**Proteome changes in human HEK293 cells after 24 hours of cycloheximide (1 to 356 of 712)**

HEK293 cells were treated with 100 µg/ml cycloheximide for 24 hours and compared with DMSO-treated cells. Cycloheximide binds the ribosome and blocks translation elongation, so proteins that are normally replaced quickly are depleted while long-lived proteins persist. It serves here as a control for compounds that appear to degrade proteins but actually stall synthesis.

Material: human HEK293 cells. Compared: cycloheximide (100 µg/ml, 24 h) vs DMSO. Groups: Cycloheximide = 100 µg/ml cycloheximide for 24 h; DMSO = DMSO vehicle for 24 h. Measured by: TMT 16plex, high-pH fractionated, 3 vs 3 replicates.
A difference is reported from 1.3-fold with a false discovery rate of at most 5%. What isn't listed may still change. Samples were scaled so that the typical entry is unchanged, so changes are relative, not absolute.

Of 7186 proteins compared, 46 were higher and 666 lower in “Cycloheximide” than in “DMSO”.

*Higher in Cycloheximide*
CA5B (Carbonic anhydrase 5B, mitochondrial): 2.2x; GOLGA6A/GOLGA6D/GOLGA6B/… (Golgin subfamily A member 6A): 1.8x; HSP90AB4P (Putative heat shock protein HSP 90-beta 4): 1.7x; IGF2 (Insulin-like growth factor 2): 1.7x; AMBRA1 (Activating molecule in BECN1-regulated autophagy protein 1): 1.6x; MXRA7 (Matrix-remodeling-associated protein 7): 1.5x; VPS13D (Intermembrane lipid transfer protein VPS13D): 1.5x; KDELR1/KDELR2 (ER lumen protein-retaining receptor 1): 1.5x; DTWD1 (tRNA-uridine aminocarboxypropyltransferase 1): 1.5x; SLC2A3/SLC2A14 (Solute carrier family 2, facilitated glucose transporter member 3): 1.5x; TMSB4X (Thymosin beta-4): 1.4x; TMEM14C (Transmembrane protein 14C): 1.4x; TTPAL (Alpha-tocopherol transfer protein-like): 1.4x; HOMER3 (Homer protein homolog 3): 1.4x; UQCR10 (Cytochrome b-c1 complex subunit 9): 1.4x; C2orf42 (Uncharacterized protein C2orf42): 1.4x; DOCK8 (Dedicator of cytokinesis protein 8): 1.4x; LSM7 (U6 snRNA-associated Sm-like protein LSm7): 1.4x; YAP1 (Transcriptional coactivator YAP1): 1.4x; CALM3/CALM2/CALM1 (Calmodulin-3): 1.4x; SEC61G (Protein transport protein Sec61 subunit gamma): 1.4x; TOR2A (Torsin-2A): 1.4x; CCDC166 (Coiled-coil domain-containing protein 166): 1.4x; VKORC1 (Vitamin K epoxide reductase complex subunit 1): 1.4x; AP3B2 (AP-3 complex subunit beta-2): 1.4x; TSPO (Translocator protein): 1.3x; TADA2B (Transcriptional adapter 2-beta): 1.3x; FOXO1 (Forkhead box protein O1): 1.3x; CRYBG1 (Beta/gamma crystallin domain-containing protein 1): 1.3x; JAGN1 (Protein jagunal homolog 1): 1.3x.
GOSR2 (Golgi SNAP receptor complex member 2): 1.3x; TIMM9 (Mitochondrial import inner membrane translocase subunit Tim9): 1.3x; GID8 (Glucose-induced degradation protein 8 homolog): 1.3x; ACTC1/ACTA2/ACTG2/… (Actin, alpha cardiac muscle 1): 1.3x; GSDMD (Gasdermin-D): 1.3x; CDC26 (Anaphase-promoting complex subunit CDC26): 1.3x; GOLT1B (Vesicle transport protein GOT1B): 1.3x; AP5Z1 (AP-5 complex subunit zeta-1): 1.3x; ALG10/ALG10B (Dol-P-Glc:Glc(2)Man(9)GlcNAc(2)-PP-Dol alpha-1,2-glucosyltransferase): 1.3x; LIN54 (Protein lin-54 homolog): 1.3x; SPNS1 (Protein spinster homolog 1): 1.3x; NOMO1 (BOS complex subunit NOMO1): 1.3x; SNRPD1 (Small nuclear ribonucleoprotein Sm D1): 1.3x; THG1L (Probable tRNA(His) guanylyltransferase): 1.3x; WNK3 (Serine/threonine-protein kinase WNK3): 1.3x; H3-7 (Histone H3-7): 1.3x.

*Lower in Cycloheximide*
SMIM12 (Small integral membrane protein 12): 7.6x; SERF2 (Small EDRK-rich factor 2): 7.3x; TIMM8B (Mitochondrial import inner membrane translocase subunit Tim8 B): 6.7x; SPINT2 (Kunitz-type protease inhibitor 2): 5.8x; FADS2 (Acyl-CoA 6-desaturase): 5.4x; JARID2 (Protein Jumonji): 5x; RBIS (Ribosomal biogenesis factor): 4.9x; ZNF100 (Zinc finger protein 100): 4.4x; UBE2C (Ubiquitin-conjugating enzyme E2 C): 4.4x; PDCD4 (Programmed cell death protein 4): 4.2x; SCD (Stearoyl-CoA desaturase): 3.9x; PTOV1 (Prostate tumor-overexpressed gene 1 protein): 3.9x; MLF2 (Myeloid leukemia factor 2): 3.9x; MAGED1 (Melanoma-associated antigen D1): 3.9x; RRBP1 (Ribosome-binding protein 1): 3.9x; H3-3A (Histone H3.3): 3.8x; TIMM17A (Mitochondrial import inner membrane translocase subunit Tim17-A): 3.8x; ZFAND6 (AN1-type zinc finger protein 6): 3.7x; PCLAF (PCNA-associated factor): 3.6x; CLSTN1 (Calsyntenin-1): 3.4x; MRFAP1 (MORF4 family-associated protein 1): 3.4x; BCOR (BCL-6 corepressor): 3.4x; CHCHD2/CHCHD2P9 (Coiled-coil-helix-coiled-coil-helix domain-containing protein 2): 3.3x; POLK (DNA polymerase kappa): 3.3x; PMAIP1 (Phorbol-12-myristate-13-acetate-induced protein 1): 3.2x; APP (Amyloid-beta precursor protein): 3.2x.
CST3 (Cystatin-C): 3.1x; ZFAND5 (AN1-type zinc finger protein 5): 3.1x; UBE2T (Ubiquitin-conjugating enzyme E2 T): 3.1x; FAM32A (Protein FAM32A): 3.1x; GMNN (Geminin): 3.1x; SINHCAF (SIN3-HDAC complex-associated factor): 3.1x; PNPLA2 (Patatin-like phospholipase domain-containing protein 2): 3x; TYMS (Thymidylate synthase): 3x; RNF138 (E3 ubiquitin-protein ligase RNF138): 2.9x; ASF1B (Histone chaperone ASF1B): 2.9x; CYBA (Cytochrome b-245 light chain): 2.9x; CEBPZOS (Protein CEBPZOS): 2.9x; TSPYL1 (Testis-specific Y-encoded-like protein 1): 2.9x; CDC20 (Cell division cycle protein 20 homolog): 2.9x; ZNF30 (Zinc finger protein 30): 2.8x; UBL5 (Ubiquitin-like protein 5): 2.8x; KDM4B (Lysine-specific demethylase 4B): 2.8x; LAMB2 (Laminin subunit beta-2): 2.8x; APLP2 (Amyloid beta precursor like protein 2): 2.7x; COL4A1/COL4A5 (Collagen alpha-1(IV) chain): 2.7x; PJA2 (E3 ubiquitin-protein ligase Praja-2): 2.7x; TCEAL4 (Transcription elongation factor A protein-like 4): 2.7x; GOLM1 (Golgi membrane protein 1): 2.7x; RTF2 (Replication termination factor 2): 2.7x; GABARAP (Gamma-aminobutyric acid receptor-associated protein): 2.7x; TRPC4AP (Short transient receptor potential channel 4-associated protein): 2.7x.
LRRC41 (Leucine-rich repeat-containing protein 41): 2.6x; LAMC1 (Laminin subunit gamma-1): 2.6x; GRN (Progranulin): 2.6x; HLA-C (HLA class I histocompatibility antigen, C alpha chain): 2.6x; SSH3 (Protein phosphatase Slingshot homolog 3): 2.6x; TAX1BP1 (Tax1-binding protein 1): 2.6x; ETNK1 (Ethanolamine kinase 1): 2.5x; UBE2S (Ubiquitin-conjugating enzyme E2 S): 2.5x; GPC4 (Glypican-4): 2.5x; VHL (von Hippel-Lindau disease tumor suppressor): 2.5x; RTL8C/RTL8B (Retrotransposon Gag-like protein 8C): 2.5x; ZNF573 (Zinc finger protein 573): 2.5x; MORF4L2 (Mortality factor 4-like protein 2): 2.4x; NID1 (Nidogen-1): 2.4x; SLBP (Histone RNA hairpin-binding protein): 2.4x; CCPG1 (Cell cycle progression protein 1): 2.4x; SLIT2 (Slit homolog 2 protein): 2.4x; EDIL3 (EGF-like repeat and discoidin I-like domain-containing protein 3): 2.4x; SKP2 (S-phase kinase-associated protein 2): 2.4x; CCNB2 (G2/mitotic-specific cyclin-B2): 2.4x; CKS1B (Cyclin-dependent kinases regulatory subunit 1): 2.4x; MORF4L1 (Mortality factor 4-like protein 1): 2.4x; DDR1 (Epithelial discoidin domain-containing receptor 1): 2.4x; UHRF1 (E3 ubiquitin-protein ligase UHRF1): 2.4x; MTDH (Protein LYRIC): 2.4x; CDCA7L (Cell division cycle-associated 7-like protein): 2.3x.
MYO10 (Unconventional myosin-X): 2.3x; CAVIN1 (Caveolae-associated protein 1): 2.3x; ZNF703 (Zinc finger protein 703): 2.3x; ZWINT (Outer kinetochore KNL1 complex subunit ZWINT): 2.3x; GGNBP2 (Gametogenetin-binding protein 2): 2.3x; TCF3 (Transcription factor E2-alpha): 2.3x; TCAF1 (TRPM8 channel-associated factor 1): 2.3x; TM2D3 (TM2 domain-containing protein 3): 2.2x; SNX17 (Sorting nexin-17): 2.2x; YIPF4 (Protein YIPF4): 2.2x; ITM2B (Integral membrane protein 2B): 2.2x; WLS (Protein wntless homolog): 2.2x; CLU (Clusterin): 2.2x; MDK (Midkine): 2.2x; FBXO5 (F-box only protein 5): 2.2x; CDK17 (Cyclin-dependent kinase 17): 2.2x; ASB3 (Ankyrin repeat and SOCS box protein 3): 2.1x; ATXN10 (Ataxin-10): 2.1x; SHKBP1 (SH3KBP1-binding protein 1): 2.1x; ZFP36L2 (mRNA decay activator protein ZFP36L2): 2.1x; SDC2 (Syndecan-2): 2.1x; SPARC (SPARC): 2.1x; C1orf43 (Protein C1orf43): 2.1x; FBN2 (Fibrillin-2): 2.1x; ZER1 (Protein zer-1 homolog): 2.1x; CD109 (CD109 antigen): 2.1x.
CKS2 (Cyclin-dependent kinases regulatory subunit 2): 2.1x; MMADHC (Cobalamin trafficking protein CblD): 2.1x; COL5A1 (Collagen alpha-1(V) chain): 2.1x; COA5 (Cytochrome c oxidase assembly factor 5): 2.1x; SC5D (Lathosterol oxidase): 2x; FZD6 (Frizzled-6): 2x; KLHDC3 (Kelch domain-containing protein 3): 2x; EIF2AK1 (Eukaryotic translation initiation factor 2-alpha kinase 1): 2x; BBX (HMG box transcription factor BBX): 2x; HLA-A (HLA class I histocompatibility antigen, A alpha chain): 2x; PIMREG (Protein PIMREG): 2x; POLR2I (DNA-directed RNA polymerase II subunit RPB9): 2x; LTBP1 (Latent-transforming growth factor beta-binding protein 1): 2x; ZNF711 (Zinc finger protein 711): 2x; CDC123 (Translation initiation factor eIF2 assembly protein): 2x; CENPH (Centromere protein H): 2x; IRS1 (Insulin receptor substrate 1): 2x; ZNHIT3 (Zinc finger HIT domain-containing protein 3): 2x; RAD51AP1 (RAD51-associated protein 1): 2x; FADS1 (Acyl-CoA (8-3)-desaturase): 2x; HELLS (Lymphoid-specific helicase): 2x; CENPF (Centromere protein F): 2x; EPHA7 (Ephrin type-A receptor 7): 2x; CUEDC2 (CUE domain-containing protein 2): 2x; TTYH3 (Protein tweety homolog 3): 2x; ENDOG (Endonuclease G, mitochondrial): 2x.
RBM23 (Probable RNA-binding protein 23): 2x; ORC6 (Origin recognition complex subunit 6): 2x; ASB6 (Ankyrin repeat and SOCS box protein 6): 2x; OCC1 (Overexpressed in colon carcinoma 1 protein): 2x; DTL (Denticleless protein homolog): 2x; FBXW11 (F-box/WD repeat-containing protein 11): 2x; NPNT (Nephronectin): 2x; SLC35A4 (SLC35A4 upstream open reading frame protein): 2x; CALCOCO2 (Calcium-binding and coiled-coil domain-containing protein 2): 2x; ATXN7L3B (Ataxin-7-like protein 3B): 2x; MCM10 (Protein MCM10 homolog): 2x; AGRN (Agrin): 2x; TAF7 (Transcription initiation factor TFIID subunit 7): 1.9x; PROSER3 (Proline and serine-rich protein 3): 1.9x; COA3 (Cytochrome c oxidase assembly factor 3 homolog, mitochondrial): 1.9x; KIAA1191 (Putative monooxygenase p33MONOX): 1.9x; PREPL (Prolyl endopeptidase-like): 1.9x; KDM5B (Lysine-specific demethylase 5B): 1.9x; TIPIN (TIMELESS-interacting protein): 1.9x; FAR1 (Fatty acyl-CoA reductase 1): 1.9x; TUT1 (Speckle targeted PIP5K1A-regulated poly(A) polymerase): 1.9x; USP33 (Ubiquitin carboxyl-terminal hydrolase 33): 1.9x; STARD7 (StAR-related lipid transfer protein 7, mitochondrial): 1.9x; FN1 (Fibronectin): 1.9x; TCF4 (Transcription factor 4): 1.9x; TCEA2 (Transcription elongation factor A protein 2): 1.9x.
ANTXR1 (Anthrax toxin receptor 1): 1.9x; TTC12 (Tetratricopeptide repeat protein 12): 1.9x; RIOK2 (Serine/threonine-protein kinase RIO2): 1.9x; NUCKS1 (Nuclear ubiquitous casein and cyclin-dependent kinase substrate 1): 1.9x; ZNF503 (Zinc finger protein 503): 1.9x; LIPA (Lysosomal acid lipase/cholesteryl ester hydrolase): 1.9x; HIGD1A/HIGD1C (HIG1 domain family member 1A, mitochondrial): 1.9x; CETN3 (Centrin-3): 1.9x; MIS18BP1 (Mis18-binding protein 1): 1.9x; AURKB (Aurora kinase B): 1.9x; VMA22 (Vacuolar ATPase assembly protein VMA22): 1.9x; GNL3L (Guanine nucleotide-binding protein-like 3-like protein): 1.9x; TPX2 (Targeting protein for Xklp2): 1.9x; CLSPN (Claspin): 1.9x; MCL1 (Induced myeloid leukemia cell differentiation protein Mcl-1): 1.9x; MFGE8 (Lactadherin): 1.9x; STK25 (Serine/threonine-protein kinase 25): 1.9x; ZNHIT6 (Box C/D snoRNA protein 1): 1.9x; FBXO21 (F-box only protein 21): 1.9x; DNAJB14 (DnaJ homolog subfamily B member 14): 1.9x; CHEK1 (Serine/threonine-protein kinase Chk1): 1.9x; DCAF7 (DDB1- and CUL4-associated factor 7): 1.9x; KDM5C (Lysine-specific demethylase 5C): 1.9x; CENPM (Centromere protein M): 1.9x; ATAD2 (ATPase family AAA domain-containing protein 2): 1.8x; B4GAT1 (Beta-1,4-glucuronyltransferase 1): 1.8x.
VMA12 (Vacuolar ATPase assembly protein VMA12): 1.8x; KNSTRN (Small kinetochore-associated protein): 1.8x; GGA2 (ADP-ribosylation factor-binding protein GGA2): 1.8x; HOXA11 (Homeobox protein Hox-A11): 1.8x; FBXO11 (F-box only protein 11): 1.8x; PSAP (Prosaposin): 1.8x; TMUB2 (Transmembrane and ubiquitin-like domain-containing protein 2): 1.8x; NUCB1 (Nucleobindin-1): 1.8x; FBXO28 (F-box only protein 28): 1.8x; SPINT1 (Kunitz-type protease inhibitor 1): 1.8x; TIMM23/TIMM23B (Mitochondrial import inner membrane translocase subunit Tim23): 1.8x; B2M (Beta-2-microglobulin): 1.8x; HLA-B (HLA class I histocompatibility antigen, B alpha chain): 1.8x; IREB2 (Iron-responsive element-binding protein 2): 1.8x; ZNF227 (Zinc finger protein 227): 1.8x; CHURC1-FNTB (Protein farnesyltransferase subunit beta): 1.8x; CBX4 (E3 SUMO-protein ligase CBX4): 1.8x; VCAN (Versican core protein): 1.8x; BCL9L (B-cell CLL/lymphoma 9-like protein): 1.8x; KDM3A (Lysine-specific demethylase 3A): 1.8x; NPTX1 (Neuronal pentraxin-1): 1.8x; KLHL9 (Kelch-like protein 9): 1.8x; BUB1 (Mitotic checkpoint serine/threonine-protein kinase BUB1): 1.8x; OIP5 (Protein Mis18-beta): 1.8x; NEU1 (Sialidase-1): 1.8x; PLK1 (Serine/threonine-protein kinase PLK1): 1.8x.
FANCE (Fanconi anemia group E protein): 1.8x; MAP1LC3B/MAP1LC3B2 (Microtubule-associated protein 1 light chain 3 beta): 1.8x; USP22 (Ubiquitin carboxyl-terminal hydrolase 22): 1.8x; PRSS23 (Serine protease 23): 1.8x; AURKA (Aurora kinase A): 1.8x; ATP6AP2 (Renin receptor): 1.8x; PNMA2 (Paraneoplastic antigen Ma2): 1.8x; RNF181 (E3 ubiquitin-protein ligase RNF181): 1.8x; RABAC1 (Prenylated Rab acceptor protein 1): 1.8x; CCNDBP1 (Cyclin-D1-binding protein 1): 1.8x; ISCA1 (Iron-sulfur cluster assembly 1 homolog, mitochondrial): 1.8x; PIP5K1A (Phosphatidylinositol 4-phosphate 5-kinase type-1 alpha): 1.8x; RNF5 (E3 ubiquitin-protein ligase RNF5): 1.8x; GPC3 (Glypican-3): 1.8x; BACH1 (Transcription regulator protein BACH1): 1.8x; UBE2J2 (Ubiquitin-conjugating enzyme E2 J2): 1.7x; EFHD1 (EF-hand domain-containing protein D1): 1.7x; CDT1 (DNA replication factor Cdt1): 1.7x; PDK2 ([Pyruvate dehydrogenase (acetyl-transferring)] kinase isozyme 2, mitochondrial): 1.7x; NUSAP1 (Nucleolar and spindle-associated protein 1): 1.7x; P4HA2 (Prolyl 4-hydroxylase subunit alpha-2): 1.7x; AMOT (Angiomotin): 1.7x; KCTD5 (BTB/POZ domain-containing protein KCTD5): 1.7x; TIMM13 (Mitochondrial import inner membrane translocase subunit Tim13): 1.7x; APEX2 (DNA-(apurinic or apyrimidinic site) endonuclease 2): 1.7x; OBSL1 (Obscurin-like protein 1): 1.7x.
MEX3C/MEX3B (RNA-binding E3 ubiquitin-protein ligase MEX3C): 1.7x; PEG10 (Retrotransposon-derived protein PEG10): 1.7x; SYF2 (Pre-mRNA-splicing factor SYF2): 1.7x; NRGN (Neurogranin): 1.7x; DDA1 (DET1- and DDB1-associated protein 1): 1.7x; SERPINE2 (Glia-derived nexin): 1.7x; SPRTN (DNA-dependent metalloprotease SPRTN): 1.7x; KIF18A (Kinesin-like protein KIF18A): 1.7x; IVNS1ABP (Influenza virus NS1A-binding protein): 1.7x; BTBD2 (BTB/POZ domain-containing protein 2): 1.7x; TJAP1 (Tight junction-associated protein 1): 1.7x; RFWD3 (E3 ubiquitin-protein ligase RFWD3): 1.7x; CSNK1E (Casein kinase I isoform epsilon): 1.7x; MELK (Maternal embryonic leucine zipper kinase): 1.7x; ODF2 (Outer dense fiber protein 2): 1.7x; CRIPT (Cysteine-rich PDZ-binding protein): 1.7x; SPAG5 (Sperm-associated antigen 5): 1.7x; BTBD9 (BTB/POZ domain-containing protein 9): 1.7x; MTR (Methionine synthase): 1.7x; ATP6V1F (V-type proton ATPase subunit F): 1.7x; CDK4 (Cyclin-dependent kinase 4): 1.7x; TSPAN6 (Tetraspanin-6): 1.7x; DCDC2 (Doublecortin domain-containing protein 2): 1.7x; BRD2 (Bromodomain-containing protein 2): 1.7x; MCM8 (DNA helicase MCM8): 1.7x; IQGAP3 (Ras GTPase-activating-like protein IQGAP3): 1.7x.
KCTD3 (BTB/POZ domain-containing protein KCTD3): 1.7x; TNRC18 (Trinucleotide repeat-containing gene 18 protein): 1.7x; ASF1A (Histone chaperone ASF1A): 1.7x; M0R2C6 (serine--tRNA ligase): 1.7x; CDKN2A (Cyclin-dependent kinase inhibitor 2A): 1.7x; MGAT5 (Alpha-1,6-mannosylglycoprotein 6-beta-N-acetylglucosaminyltransferase A): 1.7x; GPC1 (Glypican-1): 1.7x; UBE2B (Ubiquitin-conjugating enzyme E2 B): 1.7x; E2F3/E2F2 (Transcription factor E2F3): 1.6x; MIS18A (Protein Mis18-alpha): 1.6x; CPE (Carboxypeptidase E): 1.6x; SELENON (Selenoprotein N): 1.6x; SMIM26 (Small integral membrane protein 26): 1.6x; TSPAN3 (Tetraspanin-3): 1.6x; PPP2R1B (Serine/threonine-protein phosphatase 2A 65 kDa regulatory subunit A beta isoform): 1.6x; CCDC8 (Coiled-coil domain-containing protein 8): 1.6x; NOSIP (Nitric oxide synthase-interacting protein): 1.6x; RLF (Zinc finger protein Rlf): 1.6x; NOP53 (Ribosome biogenesis protein NOP53): 1.6x; PLD3 (5'-3' exonuclease PLD3): 1.6x; FAM3C (Protein FAM3C): 1.6x; TSR3 (18S rRNA aminocarboxypropyltransferase): 1.6x; GRPEL2 (GrpE protein homolog 2, mitochondrial): 1.6x; YIPF3 (Protein YIPF3): 1.6x; TFAP4 (Transcription factor AP-4): 1.6x; TRAPPC5 (Trafficking protein particle complex subunit 5): 1.6x.
SGO2 (Shugoshin 2): 1.6x; JAK1 (Tyrosine-protein kinase JAK1): 1.6x; UBR2 (E3 ubiquitin-protein ligase UBR2): 1.6x; FGF13 (Fibroblast growth factor 13): 1.6x; PLOD2 (Procollagen-lysine,2-oxoglutarate 5-dioxygenase 2): 1.6x; CUL7 (Cullin-7): 1.6x; GNG5 (Guanine nucleotide-binding protein G(I)/G(S)/G(O) subunit gamma-5): 1.6x; OCIAD2 (OCIA domain-containing protein 2): 1.6x; TRIM27 (Zinc finger protein RFP): 1.6x; TIMELESS (Protein timeless homolog): 1.6x; EEF2 (Elongation factor 2): 1.6x; MAGED2 (Melanoma-associated antigen D2): 1.6x; FAM204A (Protein FAM204A): 1.6x; SDE2 (Splicing regulator SDE2): 1.6x; TRIM11 (E3 ubiquitin-protein ligase TRIM11): 1.6x; UNG (Uracil-DNA glycosylase): 1.6x; FAR2 (Fatty acyl-CoA reductase 2): 1.6x; NATD1 (Protein NATD1): 1.6x; CNOT8 (CCR4-NOT transcription complex subunit 8): 1.6x; TXNDC15 (Thioredoxin domain-containing protein 15): 1.6x; CIR1 (Corepressor interacting with RBPJ 1): 1.6x; RRN3 (RNA polymerase I-specific transcription initiation factor RRN3): 1.6x; TGFBR1 (TGF-beta receptor type-1): 1.6x; KANK2 (KN motif and ankyrin repeat domain-containing protein 2): 1.6x.

The decreases are dominated by rapidly turned-over proteins such as UBE2C, PDCD4, the pro-apoptotic NOXA (PMAIP1), SERF2 and stearoyl-CoA desaturase. The same proteins fall with strong GSPT1 degraders, showing how a block in synthesis can mimic targeted degradation. GSPT1 itself is not reduced.